## FLNB Filamin B in Equus caballus

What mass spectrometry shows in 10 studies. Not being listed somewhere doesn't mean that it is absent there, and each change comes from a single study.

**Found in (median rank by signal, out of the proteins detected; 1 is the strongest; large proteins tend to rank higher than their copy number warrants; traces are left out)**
- yolk sac fluid: #1 of 660 (1 study)
- myofibroblasts: #7 of 3200 (1 study)
- dental pulp: #16 of 880 (1 study)
- common digital extensor tendon: #240 of 3800 (1 study)
- superficial digital flexor tendon: #300 of 4600 (1 study)
- deep digital flexor tendon: #290 of 3900 (1 study)
- uterine fluid: #150 of 360 (1 study)
- articular cartilage: #690 of 3000 (1 study)
- right ventricle: #860 of 4600 (1 study)
- right atrium: #820 of 3900 (2 studies, 810 to 820)
- left ventricle: #800 of 3600 (2 studies, 790 to 820)
- left atrium: #820 of 3100 (3 studies, 790 to 1100)
- endometrium: #700 of 2000 (1 study)

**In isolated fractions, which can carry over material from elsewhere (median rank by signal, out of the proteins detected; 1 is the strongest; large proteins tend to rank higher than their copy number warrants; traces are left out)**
- myofibroblasts, culture medium: #60 of 610 (1 study)
- co-culture, culture medium: #67 of 600 (1 study)
- superficial digital flexor tendon, interfascicular matrix: #62 of 370 (1 study)